# SPRYD7 (SPRY domain-containing protein 7) in Gallus gallus [A0A452J7U4]

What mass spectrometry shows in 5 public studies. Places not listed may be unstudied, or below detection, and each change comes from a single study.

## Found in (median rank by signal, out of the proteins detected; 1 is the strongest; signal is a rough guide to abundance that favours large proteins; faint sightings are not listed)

* DT40 cells | #2900 of 6100 (1 study)
* brain | #3000 of 6300 (1 study)
* liver | #3200 of 5300 (1 study)
* chondrogenic micromass culture | #4100 of 5900 (1 study)

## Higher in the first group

* day 15 vs day 1 of chondrogenic culture, in chondrogenic micromass cultures from chicken embryonic limb bud chondroprogenitor cells: 2.7× (n=3)
* day 6 vs day 1 of chondrogenic culture, in chondrogenic micromass cultures from chicken embryonic limb bud chondroprogenitor cells: 2.1× (n=3)

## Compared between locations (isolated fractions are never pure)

* migrasomes (collagen) vs cell body, in Gallus gallus embryo cells: 1.6× higher (n=3)